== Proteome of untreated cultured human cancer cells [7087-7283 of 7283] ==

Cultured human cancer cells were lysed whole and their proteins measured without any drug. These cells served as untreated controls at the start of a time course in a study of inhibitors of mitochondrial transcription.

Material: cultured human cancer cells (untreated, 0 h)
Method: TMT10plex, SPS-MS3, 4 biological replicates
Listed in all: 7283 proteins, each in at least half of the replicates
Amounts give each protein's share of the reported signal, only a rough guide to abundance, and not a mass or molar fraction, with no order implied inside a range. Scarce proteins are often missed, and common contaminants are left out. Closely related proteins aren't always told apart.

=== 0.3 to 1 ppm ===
ADIPOR1, Adiponectin receptor protein 1
ADM, Pro-adrenomedullin
ARHGAP23, Rho GTPase-activating protein 23
ATR, Serine/threonine-protein kinase ATR
ATXN7, Ataxin-7
BAHCC1, BAH and coiled-coil domain-containing protein 1
CASTOR2, Cytosolic arginine sensor for mTORC1 subunit 2
CD99L2, CD99 antigen-like protein 2
CDCA4, Cell division cycle-associated protein 4
CDKN1A, Cyclin-dependent kinase inhibitor 1
CENPN, Centromere protein N
CEP63, Centrosomal protein of 63 kDa
CEPT1, Choline/ethanolaminephosphotransferase 1
COL26A1, Collagen alpha-1(XXVI) chain
COPS9, COP9 signalosome complex subunit 9
CTSV, Cathepsin L2
DEAF1, Deformed epidermal autoregulatory factor 1 homolog
DMAC2L, ATP synthase subunit s, mitochondrial
DMXL1, DmX-like protein 1
DNAAF2, Protein kintoun
DVL1/DVL1P1, Segment polarity protein dishevelled homolog DVL-1
ENTPD4, Ectonucleoside triphosphate diphosphohydrolase 4
ERGIC2, Endoplasmic reticulum-Golgi intermediate compartment protein 2
ESCO1, N-acetyltransferase ESCO1
FABP9, Fatty acid-binding protein 9
FAM161A, Protein FAM161A
FAM168A, Protein FAM168A
FAM89A, Protein FAM89A
FASTKD3, FAST kinase domain-containing protein 3, mitochondrial
FBXL4, F-box/LRR-repeat protein 4
FNIP2, Folliculin-interacting protein 2
FOXM1, Forkhead box protein M1
GAB2, GRB2-associated-binding protein 2
GARRE1, Granule associated Rac and RHOG effector protein 1
GCAT, 2-amino-3-ketobutyrate coenzyme A ligase, mitochondrial
GPC1, Glypican-1
HYCC1, Hyccin PI4KA lipid kinase complex subunit 1
IFT52, Intraflagellar transport protein 52 homolog
KAZALD1, Kazal-type serine protease inhibitor domain-containing protein 1
LRP12, Low-density lipoprotein receptor-related protein 12
MALSU1, Mitochondrial assembly of ribosomal large subunit protein 1
MED16, Mediator of RNA polymerase II transcription subunit 16
MGST1, Microsomal glutathione S-transferase 1
MIEN1, Migration and invasion enhancer 1
MOSPD3, Motile sperm domain-containing protein 3
MRPL33, Large ribosomal subunit protein bL33m
MSI1, RNA-binding protein Musashi homolog 1
MSL2, E3 ubiquitin-protein ligase MSL2
MTHFD2L, Bifunctional methylenetetrahydrofolate dehydrogenase/cyclohydrolase 2, mitochondrial
MTMR10, Myotubularin-related protein 10
MUTYH, Adenine DNA glycosylase
MX1, Interferon-induced GTP-binding protein Mx1
NAIF1, Nuclear apoptosis-inducing factor 1
NDFIP2, NEDD4 family-interacting protein 2
NDUFB8, NADH dehydrogenase [ubiquinone] 1 beta subcomplex subunit 8, mitochondrial
NFYA, Nuclear transcription factor Y subunit alpha
NHLRC3, NHL repeat-containing protein 3
NRIP1, Nuclear receptor-interacting protein 1
NUDT4, Diphosphoinositol polyphosphate phosphohydrolase 2
NUDT8, Mitochondrial coenzyme A diphosphatase NUDT8
PCDH17, Protocadherin-17
PIGO, GPI ethanolamine phosphate transferase 3, catalytic subunit
PIGT, GPI-anchor transamidase component PIGT
PIK3CB, Phosphatidylinositol 4,5-bisphosphate 3-kinase catalytic subunit beta isoform
PIP5K1C, Phosphatidylinositol 4-phosphate 5-kinase type-1 gamma
pk, Protein kinase
PKMYT1, Membrane-associated tyrosine- and threonine-specific cdc2-inhibitory kinase
PTP4A3, Protein tyrosine phosphatase type IVA 3
QSOX1, Sulfhydryl oxidase 1
RAB12, Ras-related protein Rab-12
RBL2, Retinoblastoma-like protein 2
RNF13, E3 ubiquitin-protein ligase RNF13
RNF170, E3 ubiquitin-protein ligase RNF170
RNF34, E3 ubiquitin-protein ligase RNF34
RPP14, Ribonuclease P protein subunit p14
SCN7A, Sodium channel protein type 7 subunit alpha
SFMBT1, Scm-like with four MBT domains protein 1
SHKBP1, SH3KBP1-binding protein 1
SLC25A20, Mitochondrial carnitine/acylcarnitine carrier protein
SLC7A11, Cystine/glutamate transporter
SMIM20, Small integral membrane protein 20
SMURF1, E3 ubiquitin-protein ligase SMURF1
SP110, Sp110 nuclear body protein
SP2, Transcription factor Sp2
SYNPO2, Synaptopodin-2
TBC1D24, TBC1 domain family member 24
TICAM1, TIR domain-containing adapter molecule 1
TLE3, Transducin-like enhancer protein 3
TMEM120A, Transmembrane protein 120A
TMEM177, Transmembrane protein 177
TMEM245, Transmembrane protein 245
TMEM68, DGAT1/2-independent enzyme synthesizing storage lipids
UBE2L5, Ubiquitin-conjugating enzyme E2 L5
VAMP4, Vesicle-associated membrane protein 4
ZC3H12A, Endoribonuclease ZC3H12A
ZC3H3, Zinc finger CCCH domain-containing protein 3
ZFHX4, Zinc finger homeobox protein 4
ZNF286B, Putative zinc finger protein 286B
ZNF430, Zinc finger protein 430
ZNF496, Zinc finger protein 496

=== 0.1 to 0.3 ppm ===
ABCB6, ATP-binding cassette sub-family B member 6
AP3B2, AP-3 complex subunit beta-2
ARHGEF39, Rho guanine nucleotide exchange factor 39
ASB6, Ankyrin repeat and SOCS box protein 6
ATG10, Ubiquitin-like-conjugating enzyme ATG10
CALCRL, Calcitonin gene-related peptide type 1 receptor
CEBPG, CCAAT/enhancer-binding protein gamma
CERS5, Ceramide synthase 5
CFAP410, Cilia- and flagella-associated protein 410
COL16A1, Collagen alpha-1(XVI) chain
COMMD3, COMM domain-containing protein 3
CRYAB, Alpha-crystallin B chain
DERL2, Derlin-2
DYNC2LI1, Cytoplasmic dynein 2 light intermediate chain 1
EPDR1, Mammalian ependymin-related protein 1
FAM76A, Protein FAM76A
FOXC1, Forkhead box protein C1
FOXN3, Forkhead box protein N3
FREM2, FRAS1-related extracellular matrix protein 2
FUT8, Alpha-(1,6)-fucosyltransferase
GDAP2, Ganglioside-induced differentiation-associated protein 2
GFOD1, Glucose-fructose oxidoreductase domain-containing protein 1
GLRX, Glutaredoxin-1
HMBOX1, Homeobox-containing protein 1
JTB, Protein JTB
KIF5C, Kinesin heavy chain isoform 5C
KLHDC10, Kelch domain-containing protein 10
LDHD, Probable D-lactate dehydrogenase, mitochondrial
LZTS1, Leucine zipper putative tumor suppressor 1
MARF1, Meiosis regulator and mRNA stability factor 1
MARK4, MAP/microtubule affinity-regulating kinase 4
NADSYN1, Glutamine-dependent NAD(+) synthetase
NEK3, Serine/threonine-protein kinase Nek3
NR2C1, Nuclear receptor subfamily 2 group C member 1
NR6A1, Nuclear receptor subfamily 6 group A member 1
NUDT3, Diphosphoinositol polyphosphate phosphohydrolase 1
NUDT6, Nucleoside diphosphate-linked moiety X motif 6
OMA1, Metalloendopeptidase OMA1, mitochondrial
PAIP2, Polyadenylate-binding protein-interacting protein 2
PAPSS2, Bifunctional 3'-phosphoadenosine 5'-phosphosulfate synthase 2
PATJ, InaD-like protein
PBLD, Phenazine biosynthesis-like domain-containing protein
PGK2, Phosphoglycerate kinase 2
PLD2, Phospholipase D2
PPP3CB, Serine/threonine-protein phosphatase 2B catalytic subunit beta isoform
PRKAB2, 5'-AMP-activated protein kinase subunit beta-2
RAB3IP, Rab-3A-interacting protein
RAP2A, Ras-related protein Rap-2a
RHOBTB3, Rho-related BTB domain-containing protein 3
RNFT1, E3 ubiquitin-protein ligase RNFT1
SCAMP4, Secretory carrier-associated membrane protein 4
SDC1, Syndecan-1
SH3BGRL2, SH3 domain-binding glutamic acid-rich-like protein 2
SH3PXD2A, SH3 and PX domain-containing protein 2A
SLC12A7, Solute carrier family 12 member 7
SLC19A1, Reduced folate transporter
SLC35E1, Solute carrier family 35 member E1
SLC47A1, Multidrug and toxin extrusion protein 1
SP100, Nuclear autoantigen Sp-100
SPHK2, Sphingosine kinase 2
STAMBPL1, AMSH-like protease
STARD10, START domain-containing protein 10
STEAP3, Metalloreductase STEAP3
TBC1D1, TBC1 domain family member 1
TCF4, Transcription factor 4
TEAD2, Transcriptional enhancer factor TEF-4
TERF1, Telomeric repeat-binding factor 1
TEX15, Testis-expressed protein 15
THAP3, THAP domain-containing protein 3
TRIM22, E3 ubiquitin-protein ligase TRIM22
TRIM37, E3 ubiquitin-protein ligase TRIM37
UBE2A, Ubiquitin-conjugating enzyme E2 A
VIL1, Villin-1
YIF1B, Protein YIF1B
ZC3H6, Zinc finger CCCH domain-containing protein 6
ZNF302/ZNF181, Zinc finger protein 302

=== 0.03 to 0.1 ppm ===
BICRAL, BRD4-interacting chromatin-remodeling complex-associated protein-like
CLN6, Ceroid-lipofuscinosis neuronal protein 6
DESI2, Deubiquitinase DESI2
DNAL1, Dynein axonemal light chain 1
DUSP7, Dual specificity protein phosphatase 7
EFCAB2, Dynein regulatory complex protein 8
FUOM, Fucose mutarotase
HINT3, Adenosine 5'-monophosphoramidase HINT3
ITM2B, Integral membrane protein 2B
KRCC1, Lysine-rich coiled-coil protein 1
MDM4, Protein Mdm4
MRPL54, Large ribosomal subunit protein mL54
NME6, Nucleoside diphosphate kinase 6
PROSER3, Proline and serine rich 3
SCAP, Sterol regulatory element-binding protein cleavage-activating protein
SLC25A40, Mitochondrial glutathione transporter SLC25A40
SMPD2, Sphingomyelin phosphodiesterase 2
TLE5, TLE family member 5
ZNF180, Zinc finger protein 180

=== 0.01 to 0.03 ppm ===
FLRT3, Leucine-rich repeat transmembrane protein FLRT3
ZNF521, Zinc finger protein 521